Drosophila melanogaster Synaptotagmin 1 (Syt1)

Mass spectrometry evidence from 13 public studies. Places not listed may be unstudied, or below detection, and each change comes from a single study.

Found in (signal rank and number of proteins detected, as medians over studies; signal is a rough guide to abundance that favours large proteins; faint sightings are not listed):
head: rank 120 of 4600 (4 studies, 14 to 220)
flight muscle: rank 740 of 2200 (1 study)
whole body: rank 1100 of 3100 (3 studies, 900 to 1300)
larva: rank 2200 of 5100 (2 studies, 1600 to 2800)
prepupa: rank 2600 of 6900 (1 study)

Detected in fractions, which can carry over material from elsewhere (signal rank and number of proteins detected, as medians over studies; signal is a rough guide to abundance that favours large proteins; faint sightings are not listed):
brain, mitochondria: rank 84 of 2000 (1 study)

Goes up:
salm knockdown vs wild type, in indirect flight muscles of adult Drosophila melanogaster: 2.2-fold (n=2)

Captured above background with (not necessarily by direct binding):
Golgi Mgat2-TurboID vs cytosolic V5-TurboID labeling, in NeutrAvidin pull-downs of biotinylated proteins from fat body of Drosophila melanogaster larvae 6 h after wing imaginal disc ablation: 6.1-fold (n=3)
Golgi Mgat2-TurboID vs cytosolic V5-TurboID labeling, in NeutrAvidin pull-downs of biotinylated proteins from fat body of Drosophila melanogaster larvae 0 h after wing imaginal disc ablation: 7.8-fold (n=3)
Golgi Mgat2-TurboID vs lacZ without TurboID, in NeutrAvidin pull-downs of biotinylated proteins from fat body of non-ablated Drosophila melanogaster larvae, sampled at the 0 h time point: quantified only in Golgi Mgat2-TurboID (n=3)
Golgi Mgat2-TurboID vs lacZ without TurboID, in NeutrAvidin pull-downs of biotinylated proteins from fat body of non-ablated Drosophila melanogaster larvae, sampled at the 6 h time point: quantified only in Golgi Mgat2-TurboID (n=3)
active TurboID-Rab2 Q65L vs inactive TurboID-Rab2 S20N, in streptavidin pull-downs of biotinylated proteins from flies with pan-neuronal expression of TurboID-Rab2: 4.6-fold (n=4)